== Cand1 (Cullin-associated NEDD8-dissociated protein 1), Mus musculus (entries 1 to 268 of 537) ==

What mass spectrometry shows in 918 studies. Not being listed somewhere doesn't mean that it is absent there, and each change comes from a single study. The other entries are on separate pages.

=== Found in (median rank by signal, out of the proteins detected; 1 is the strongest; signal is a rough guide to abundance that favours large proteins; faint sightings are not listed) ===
NSC-34 cells | #36 of 6300 (1 study)
MH22a cells | #62 of 6300 (1 study)
ML-1 cells | #86 of 7000 (1 study)
neocortex | #78 of 5100 (1 study)
embryo head | #94 of 7400 (1 study)
mini-oocytes | #91 of 6000 (1 study)
lymph node T cells | #99 of 7000 (1 study)
LLC cells | #94 of 5500 (1 study)
testis | #95 of 4800 (10 studies, middle half 61 to 150)
spinal cord neural stem cells | #100 of 5400 (1 study)
prefrontal cortex | #110 of 5600 (4 studies, 92 to 170)
somites | #140 of 7500 (1 study)
alveolar type 2 cells | #99 of 3700 (1 study)
8-cell embryo | #72 of 1900 (4 studies, 61 to 110)
late 2-cell embryo | #120 of 5200 (2 studies)
lung fibroblasts | #140 of 7100 (1 study)
B16-F10 cells | #150 of 7400 (1 study)
ventral tegmental area | #99 of 3200 (1 study)
2-cell embryo | #76 of 1800 (2 studies, 72 to 79)
muscle satellite cells | #92 of 2700 (1 study)
spinal cord stem cell cultures | #120 of 4900 (1 study)
4-cell embryo | #75 of 1700 (4 studies, 62 to 120)
round spermatids | #140 of 6100 (2 studies, 67 to 220)
TtT/GF cells | #81 of 2000 (1 study)
B16 cells | #140 of 5600 (1 study)
morula | #91 of 2400 (4 studies, 51 to 770)
lens fiber cells | #90 of 2300 (1 study)
anterior presomitic mesoderm | #160 of 7500 (1 study)
medial prefrontal cortex | #93 of 2400 (1 study)
germinal vesicle oocytes | #120 of 3800 (2 studies, 86 to 150)
late 1-cell embryo | #140 of 5200 (2 studies, 130 to 150)
skin fibroblasts | #140 of 5400 (1 study)
N9 microglia | #150 of 6300 (1 study)
gastruloids | #140 of 5000 (1 study)
oocytes and preimplantation embryos | #100 of 2600 (1 study)
1-cell embryo | #88 of 2000 (2 studies, 85 to 92)
cortical neurons (Mus musculus with West Nile virus) | #140 of 4800 (1 study)
full-grown oocytes | #120 of 3200 (2 studies, 100 to 130)
MII oocytes | #120 of 3800 (4 studies, 77 to 170)
embryo | #150 of 5400 (2 studies, 120 to 180)
spermatocytes | #170 of 7000 (1 study)
blastocyst | #140 of 4200 (5 studies, 61 to 1400)
spermatogonia | #170 of 5900 (2 studies, 160 to 170)
metaphase II oocytes | #89 of 1600 (1 study)
thalamus | #160 of 5200 (2 studies, 100 to 220)
posterior presomitic mesoderm | #190 of 7400 (1 study)
peripheral nerve | #120 of 2900 (1 study)
hippocampal slice culture | #96 of 1800 (1 study)
fibroblasts | #180 of 6400 (2 studies, 150 to 210)
dendritic cells | #55 of 560 (1 study)
pancreatic islets | #180 of 5500 (7 studies, 92 to 400)
activated CD4+ T cells | #170 of 4600 (2 studies, 160 to 180)
liver endothelial cells | #160 of 4100 (1 study)
neural retina | #200 of 6200 (2 studies, 100 to 300)
head | #200 of 5800 (1 study)
iKras PDAC cells | #190 of 5100 (1 study)
cortico-hippocampal neurons | #160 of 3800 (1 study)
Th2 cells | #230 of 7200 (2 studies, 66 to 390)
NCU10K cells | #160 of 3600 (1 study)
neural progenitor cells | #130 of 2400 (3 studies, 65 to 400)
lens | #150 of 3100 (2 studies, 120 to 190)
bEnd.3 cells | #200 of 5300 (2 studies, 110 to 290)
glomeruli | #270 of 9700 (1 study)
cerebral cortex | #200 of 4400 (16 studies, middle half 150 to 400)
midbrain | #220 of 5100 (1 study)
B cells | #240 of 6000 (3 studies, 160 to 420)
Ba/F3 cells | #220 of 4900 (3 studies, 180 to 300)
cortical neurons | #220 of 4900 (9 studies, middle half 180 to 500)
NIH-3T3 cells | #210 of 4300 (9 studies, middle half 160 to 450)
brain | #210 of 4400 (48 studies, middle half 160 to 400)
pericytes | #230 of 5000 (1 study)
oocytes | #140 of 2000 (9 studies, middle half 74 to 160)
MPC3 cells | #160 of 2500 (1 study)
activated splenocytes | #230 of 5000 (1 study)
activated B cells | #300 of 7800 (2 studies, 260 to 330)
cortical astrocytes | #210 of 3900 (2 studies, 58 to 360)
lung tumor | #240 of 5000 (2 studies, 160 to 320)
cortical thymic epithelial cells | #180 of 2900 (1 study)
forepaw | #200 of 3500 (1 study)
embryonic stem cells | #250 of 4900 (26 studies, middle half 160 to 460)
cultured hippocampal neurons | #230 of 4400 (1 study)
CLU177 cells | #230 of 4100 (1 study)
LM3 cells | #270 of 5800 (1 study)
pluripotent stem cells | #300 of 7000 (1 study)
blood progenitor cells | #320 of 8300 (1 study)
spleen B cells | #280 of 5900 (2 studies, 230 to 330)
reticulocytes | #160 of 2000 (1 study)
striatum | #250 of 4700 (11 studies, middle half 230 to 340)
mixed forebrain culture | #210 of 3300 (1 study)
podocytes | #270 of 5500 (2 studies, 190 to 360)
embryonic cerebral cortex | #290 of 6200 (2 studies, 260 to 320)
forebrain | #250 of 4700 (2 studies, 180 to 330)
intestinal smooth muscle | #120 of 960 (1 study)
C2C12 cells | #300 of 6100 (2 studies, 250 to 350)
cortical cultures (Mus musculus with Human alphaherpesvirus 1) | #250 of 4100 (1 study)
preosteoclasts | #290 of 5600 (1 study)
spleen T cells | #220 of 3300 (1 study)
hippocampus | #250 of 4100 (48 studies, middle half 180 to 370)
corpus callosum | #290 of 5100 (2 studies, 150 to 430)
intestinal villus | #130 of 1000 (1 study)
cardiac endothelial cells | #190 of 2100 (1 study)
AML cells | #300 of 5600 (1 study)
cortical cultures | #260 of 4200 (1 study)
bone marrow pro/pre-B cells | #260 of 4200 (1 study)
suprachiasmatic nucleus | #160 of 1500 (1 study)
tail tendon | #200 of 2300 (1 study)
Th17 cells | #280 of 4600 (2 studies, 270 to 300)
lacrimal gland | #160 of 1500 (1 study)
Pfa1 cells | #270 of 4100 (1 study)
KPK cells | #260 of 3700 (1 study)
cortex | #250 of 3400 (4 studies, 160 to 710)
neural stem cells | #260 of 3600 (4 studies, 160 to 510)
back skin | #260 of 3600 (1 study)
cytotoxic T cells | #360 of 6600 (5 studies, 330 to 440)
MutuDC cells | #350 of 6400 (1 study)
sperm | #290 of 4200 (3 studies, 160 to 530)
distal colon | #350 of 6000 (1 study)
hippocampal neurons | #390 of 7300 (2 studies, 350 to 420)
ventral mesencephalon | #170 of 1500 (1 study)
T cells | #330 of 5100 (4 studies, 270 to 630)
granulosa cells | #260 of 3200 (1 study)
middle cerebral artery | #150 of 1100 (1 study)
retinal progenitor cells | #320 of 4700 (1 study)
olfactory bulb | #290 of 3600 (3 studies, 120 to 300)
T-cell blasts | #310 of 4100 (1 study)
nucleus accumbens | #200 of 1700 (4 studies, 180 to 260)
proximal colon | #380 of 5900 (1 study)
preMegE bone marrow progenitors | #320 of 4200 (1 study)
reprogrammed hepatocytes | #300 of 3800 (1 study)
liver sinusoidal endothelial cells | #400 of 6500 (1 study)
gastric epithelial cells | #330 of 4400 (1 study)
naive CD4+ T cells | #300 of 3500 (4 studies, 59 to 330)
spinal cord | #290 of 3300 (6 studies, 150 to 490)
mast cells | #410 of 6600 (1 study)
retina | #280 of 3000 (16 studies, middle half 82 to 380)
muscle stem cells | #390 of 5900 (2 studies, 230 to 550)
CGR8 cells | #400 of 6000 (1 study)
submandibular gland | #330 of 3900 (1 study)
cardiac outflow tract | #420 of 6200 (1 study)
medial forebrain bundle | #200 of 1500 (1 study)
embryonic fibroblasts | #370 of 4800 (26 studies, middle half 220 to 500)
preCFU-E bone marrow progenitors | #360 of 4400 (1 study)
CT26 cells | #250 of 2100 (1 study)
naive CD8+ T cells | #380 of 4700 (2 studies, 370 to 390)
ovary | #470 of 6900 (2 studies, 270 to 660)
lung adenocarcinoma cells | #420 of 5500 (1 study)
aortic root | #280 of 2400 (1 study)
fetal liver HSPCs | #350 of 3800 (1 study)
tenocytes | #450 of 6200 (1 study)
blood basophils | #350 of 3700 (1 study)
caudate putamen | #220 of 1500 (1 study)
hypothalamus | #370 of 3900 (9 studies, middle half 180 to 530)
hepatocellular carcinoma tumor | #200 of 1100 (1 study)
CD4+ T cells | #480 of 6100 (9 studies, middle half 230 to 720)
thoracic aorta | #550 of 7900 (1 study)
spleen | #490 of 6300 (12 studies, middle half 260 to 640)
motor cortex | #280 of 2100 (1 study)
bone marrow neutrophils | #380 of 3700 (4 studies, 230 to 510)
RIL-175 cells | #270 of 1900 (1 study)
E0771 cells | #490 of 6000 (1 study)
diaphragm | #490 of 6100 (1 study)
primary neurons | #460 of 5000 (2 studies, 260 to 650)
thymus | #570 of 7800 (3 studies, 290 to 580)
natural killer cells | #440 of 4600 (2 studies, 200 to 680)
back skin dermis | #280 of 1900 (1 study)
ear dermis | #290 of 2000 (1 study)
nucleus pulposus | #430 of 4300 (1 study)
sublingual gland | #410 of 3900 (1 study)
small mesenteric artery | #220 of 1100 (1 study)
astrocytes | #550 of 6800 (2 studies, 160 to 940)
alveolar macrophages | #430 of 4000 (1 study)
brainstem | #480 of 5000 (2 studies, 450 to 500)
Neuro-2a cells | #490 of 5200 (4 studies, 270 to 880)
lymph node fibroblastic reticular cells | #360 of 2800 (1 study)
CD8+ T cells | #550 of 6500 (15 studies, middle half 360 to 840)
mesangial cells | #410 of 3500 (1 study)
dentate gyrus granule cell layer | #430 of 3700 (1 study)
colon (Mus musculus with Citrobacter rodentium) | #480 of 4700 (1 study)
colon epithelial cells | #480 of 4700 (5 studies, 220 to 860)
Pfa1 embryonic fibroblasts | #310 of 1900 (1 study)
colon epithelium (Mus musculus with Citrobacter rodentium) | #560 of 6300 (1 study)
RAW264.7 cells | #510 of 5100 (4 studies, 300 to 800)
calvarial osteoblasts | #510 of 4800 (1 study)
cancer-associated fibroblasts | #540 of 5500 (1 study)
hippocampal CA pyramidal cell layer | #450 of 3800 (1 study)
trachea | #260 of 1300 (1 study)
dorsal root ganglion | #660 of 7900 (3 studies, 110 to 730)
frontal cortex | #490 of 4200 (3 studies, 300 to 640)
cerebellum | #440 of 3500 (12 studies, middle half 360 to 490)
lung | #540 of 5000 (21 studies, middle half 400 to 820)
synovial fluid | #340 of 2000 (1 study)
immortalized macrophages | #450 of 3400 (2 studies, 290 to 620)
MIN6 cells | #580 of 5600 (2 studies, 260 to 910)
stomach | #690 of 7700 (3 studies, 610 to 840)
glomerular endothelial cells | #500 of 4000 (1 study)
RAW264.7 cells (Mus musculus with Streptococcus suis) | #430 of 2800 (1 study)
kidney medullary cells | #520 of 4200 (1 study)
IMG microglial cells | #710 of 7700 (2 studies, 660 to 760)
primary myoblasts | #580 of 5000 (2 studies, 460 to 700)
AML12 cells | #520 of 4100 (3 studies, 220 to 550)
dentate gyrus | #510 of 3800 (2 studies, 320 to 710)
peritoneal mast cells | #570 of 4700 (1 study)
paw skin | #700 of 6900 (2 studies, 660 to 740)
Y1 cells | #490 of 3400 (1 study)
colon | #490 of 3300 (12 studies, middle half 450 to 810)
bone marrow | #570 of 4400 (4 studies, 460 to 1000)
mIMCD-3 cells | #610 of 5100 (2 studies, 490 to 730)
cecum | #560 of 4200 (1 study)
marginal zone B cells | #610 of 4900 (1 study)
splenic marginal zone B cells | #610 of 4900 (1 study)
pancreatic cancer cells | #730 of 7100 (1 study)
subcutaneous adipose tissue | #690 of 6200 (2 studies, 620 to 750)
spinal cord macrophages | #810 of 8400 (1 study)
hepatoma cells | #820 of 8600 (1 study)
kidney | #630 of 4800 (28 studies, middle half 550 to 820)
hematopoietic stem cells | #360 of 1500 (3 studies, 320 to 360)
large intestine | #780 of 7300 (1 study)
bone marrow monocytes | #580 of 4100 (1 study)
3T3-L1 adipocytes | #500 of 3000 (1 study)
Hoxb8-FL cells | #460 of 2600 (1 study)
cardiomyocytes | #570 of 3900 (2 studies, 490 to 650)
cone photoreceptors | #310 of 1100 (1 study)
right atrium | #690 of 5500 (2 studies, 510 to 870)
pancreas | #650 of 4800 (4 studies, 160 to 940)
BMA3.1A7 cells | #700 of 5500 (1 study)
leukemia stem cells | #730 of 6100 (2 studies, 680 to 780)
peritoneal exudate cells | #650 of 4700 (1 study)
cornea (Mus musculus with Homo sapiens) | #270 of 830 (1 study)
activated T cells | #450 of 2300 (1 study)
splenic CD4+ T cells | #390 of 1700 (1 study)
MEF cells | #680 of 5100 (1 study)
lineage-negative bone marrow cells | #610 of 4000 (1 study)
neuroblastoma tumor | #870 of 8200 (2 studies, 380 to 1400)
cortical projection neurons | #360 of 1400 (1 study)
rod photoreceptors | #310 of 1100 (1 study)
aorta | #580 of 3600 (5 studies, 450 to 980)
pre-B cells | #540 of 3000 (2 studies, 440 to 640)
lung neutrophils | #620 of 4000 (2 studies, 420 to 820)
tendon | #590 of 3600 (1 study)
brain endothelial cells | #600 of 3700 (6 studies, 280 to 1000)
intestinal organoids | #680 of 4600 (3 studies, 550 to 770)
lung tumor-derived cells | #430 of 1800 (1 study)
Paneth cells | #690 of 4600 (1 study)
sciatic nerve | #760 of 5500 (6 studies, 88 to 930)
intestinal crypt (Paneth cell-enriched) | #330 of 1000 (1 study)
left atrium | #760 of 5300 (2 studies, 580 to 930)
microglia | #790 of 5600 (10 studies, middle half 600 to 990)
macrophages | #800 of 5500 (2 studies, 600 to 990)
aortic arch | #480 of 1900 (2 studies, 340 to 610)
visceral adipose tissue | #860 of 6300 (2 studies, 670 to 1000)
circle of Willis | #690 of 4000 (1 study)
liver | #730 of 4500 (93 studies, middle half 520 to 1000)
ileum | #430 of 1600 (3 studies, 390 to 660)
Paneth cells (Mus musculus with Salmonella enterica) | #740 of 4600 (1 study)
gonadal white adipocytes | #960 of 7600 (1 study)
extensor digitorum longus muscle | #640 of 3400 (2 studies, 200 to 1100)
muscle | #650 of 3500 (2 studies, 300 to 990)
immortalized bone marrow-derived macrophages | #730 of 4400 (5 studies, 120 to 890)
BV-2 cells | #860 of 6000 (5 studies, 560 to 1100)
jejunum | #750 of 4500 (4 studies, 480 to 2700)
PMJ2-R cells | #220 of 370 (1 study)
intestinal crypts | #690 of 3800 (2 studies, 540 to 840)
inhibitory forebrain neurons | #690 of 3800 (1 study)
dorsal root ganglion macrophages | #480 of 1900 (1 study)
KP-1 cells | #680 of 3600 (1 study)
kidney glomerulus | #1100 of 8800 (1 study)
intestinal epithelial cells | #980 of 7300 (1 study)
superior mesenteric artery | #570 of 2400 (1 study)